Title: Lipids of mouse small intestine (wild-type C57BL/6J, negative ion mode) [1-242 of 484]

Small intestine from young adult male wild-type C57BL/6J mice was homogenized, extracted with methanol and chloroform, and profiled by reversed-phase LC-MS/MS in negative ion mode. Lipids were annotated with MS-DIAL. The intestine absorbs dietary fat and is bathed in bile.

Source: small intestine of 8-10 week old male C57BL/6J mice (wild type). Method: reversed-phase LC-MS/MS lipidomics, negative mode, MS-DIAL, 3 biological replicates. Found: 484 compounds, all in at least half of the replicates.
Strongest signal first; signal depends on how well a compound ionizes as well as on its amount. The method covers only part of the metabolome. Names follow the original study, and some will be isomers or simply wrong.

- FA 18:2
- FA 16:0
- FA 18:1
- FA 18:0
- FA 20:4
- FA 22:6
- FA 20:1
- FA 16:1
- PC 16:0_18:2
- Cer 18:1;O2/16:0
- FA 20:5
- PI 18:0_20:4
- FA 18:3
- LPC 16:0
- FA 20:3
- FA 22:5
- PE 16:0_22:6
- SM 18:1;O2/16:0
- FA 14:0
- PC 18:0_18:2
- PE 18:0_18:2
- LPE 18:0
- PE 18:0_20:4
- PE 18:0_22:6
- Cer 18:1;O2/24:1
- LPS 18:0
- FA 22:1
- PC 16:0_18:1
- LPC 18:0
- PC 16:0_20:4
- PI 16:0_20:4
- PI 16:0_18:2
- PC 18:1_18:2
- Taurohyocholic acid
- PG 22:6_22:6
- FA 20:0
- Cholesterol sulfate
- FA 20:2
- PE 16:0_18:2
- PI 18:0_18:2
- PC 16:0_22:6
- FA 17:0
- Cer 18:1;O2/24:0
- FA 22:4
- PI 18:0_20:3
- PC 16:0_16:0
- PC 16:0_20:5
- Taurocholic acid
- PE 16:0_20:4
- PG 16:0_18:1
- Cer 18:1;O2/22:0
- CL 18:2_18:2_18:2_18:2
- PE 18:1_18:2
- PC 18:0_20:4
- PC 18:2_18:2
- PS 18:0_18:2
- PE O-16:1/22:6
- PE O-16:1/20:4
- LPE 16:0
- PE 18:1_22:6
- Cholic acid
- PS 18:0_22:6
- SM 18:1;O2/24:0
- Cer-NP t18:0/24:0
- FA 17:1
- FA 19:0
- HexCer 18:0;O3/16:0;O
- CL 18:1_18:2_18:2_18:2
- Cer 18:1;O2/23:0
- HexCer 18:0;O3/24:1;O
- PC 18:0_20:3
- FA 15:0
- PE 18:1_20:4
- FA 24:1
- PE O-16:1/22:5
- Cer 18:1;O2/18:0
- PE O-18:1/22:6
- PE O-18:1/20:4
- HexCer 18:0;O3/24:0;O
- LPE 18:1
- PC 18:0_18:1
- beta-Muricholic acid
- PS 18:0_18:1
- PI 18:1_18:2
- PI 18:0_20:5
- PC 18:2_22:6
- LPI 18:0
- PE 18:0_18:1
- 12-HETE
- PE 18:0_20:3
- HexCer 18:0;O3/22:0;O
- Cer 18:0;O2/16:0
- FA 22:0
- PC 18:0_22:6
- FA 19:1
- PI 18:1_20:4
- PE O-18:0_22:6
- LPC 18:2
- LPE O-16:1
- PI 16:0_18:1
- PE 18:0_20:5
- PI 18:0_22:6
- PG 18:2_22:6
- PI 16:0_22:6
- PC 18:1_20:4
- FA 24:0
- PE O-16:1/18:1
- PC 16:0_16:1
- PC 18:0_20:5
- Cer 18:0;O3/23:0
- Cer 18:2;O2/16:0
- LPC 18:1
- PC 18:2_20:4
- PG 18:0_18:2
- PS 18:0_22:5
- SM 18:1;O2/24:1
- PE O-18:2/18:2
- LPE O-18:1
- PE O-16:1/20:5
- PS 18:0_20:4
- FA 16:2
- HexCer 16:1;O2/18:0
- PE O-20:0_18:1
- PS 18:0_20:3
- Cer 18:2;O2/24:1
- PE 18:0_22:5
- Cer 18:1;O2/20:0
- Cer 18:0;O3/16:0
- Cer 18:2;O2/23:0
- FA 21:0
- PE 18:1_22:4
- CL 36:2_36:4
- SM 19:1;O2/17:0
- LPE 18:2
- PE 16:0_20:5
- PE 18:2_18:2
- PE 16:0_18:1
- CL 18:1_18:2_18:2_20:3
- PE O-18:0_20:4
- HexCer 17:0;O2/25:0
- FA 18:4
- Cer 17:1;O2/16:0
- FA 24:6
- PI 16:0_20:5
- Cer 18:0;O3/24:1
- PC 16:0_18:0
- PI 18:0_22:5
- PE O-20:0/22:4
- PG 16:0_18:2
- PE O-18:2/22:6
- PC 16:1_20:5
- CL 18:2_18:2_18:2_20:4
- PE O-18:3_20:4
- HexCer 18:0;O3/23:0;O
- LPE 22:6
- PE 18:0_22:1
- PE O-20:0/22:6
- PC 16:1_18:2
- FA 23:0
- Cer 18:0;O3/22:0
- FA 21:1
- FA 14:1
- PE O-20:0_20:4
- CL 18:1_18:3_18:2_20:3
- PE O-16:0_22:5
- CL 18:2_18:2_18:2_20:5
- PE 18:1_20:5
- Cer 18:0;O2/24:0
- PE O-18:1/22:5
- HexCer 19:0;O2/21:0;O
- PC 16:0_18:3
- PI 18:0_18:1
- SM 18:0;O2/16:0
- FA 24:5
- PG 18:1_22:6
- Cer 18:2;O2/18:0
- LPI 16:0
- PC 14:0_16:0
- HexCer 16:0;O2/18:0;O
- SM 18:1;O2/22:0
- PE O-16:1/18:2
- LPE 20:4
- PC 17:0_18:2
- PE O-16:1/22:4
- LPE O-18:0
- PE O-18:3_22:6
- SM 18:1;O2/20:0
- HexCer 18:1;O2/24:0
- PG 22:5_22:6
- PI 17:0_20:4
- PE O-22:0/22:6
- PC O-18:1/16:0
- PC O-22:0/18:2
- LPE O-18:2
- PE 18:0_22:4
- PE O-18:1_18:2
- PC 24:0_18:2
- PE O-18:1_20:5
- PE O-20:0_16:0
- PS 18:0_20:5
- PE O-22:0_18:2
- PC O-22:0/16:0
- Cer 18:2;O2/20:0
- SM 18:1;O2/24:2
- CL 18:1_18:2_18:1_20:3
- LPA 16:0
- PE O-22:2/18:2
- PG 18:0_18:1
- PE 20:1_18:2
- Deoxycholic acid
- PC O-16:1_18:2
- DLCL 18:2_18:2
- LPE O-20:0
- PE O-18:0_22:5
- PC 20:1_18:2
- LPI 20:4
- OxPC 16:0_18:2+1O
- PC O-16:1/20:4
- FA 22:2
- Cer 18:2;O2/22:0
- PG 17:0_18:1
- PE O-20:1_20:4
- Cer 18:1;O2/17:0
- NAPE 20:5_N-18:2
- PC 15:0_18:2
- PE O-20:0_18:2
- DGGA 18:0_18:2
- SM 18:2;O2/16:0
- PE 17:0_18:2
- PC 19:0_18:2
- PS 18:1_18:2
- CL 18:1_18:1_18:1_18:2
- HexCer 18:1;O2/16:0
- PC 18:1_22:6
- Cer 18:0;O3/20:0
- PE O-20:1/22:6
- PG 18:1_18:2
- HexCer 43:0;O4
- Cer-AP t18:0/24:0+O
- PG 18:0_20:4
- SM 34:1;O3
- PE O-22:1/20:4

Free linoleic, palmitic and oleic acids top the list, in line with the tissue's role in absorbing dietary fat, which is often rich in linoleate. Taurine-conjugated bile acids, including taurohyocholic and taurocholic acid, and beta-muricholic acid indicate bile, so the sample probably includes some luminal contents.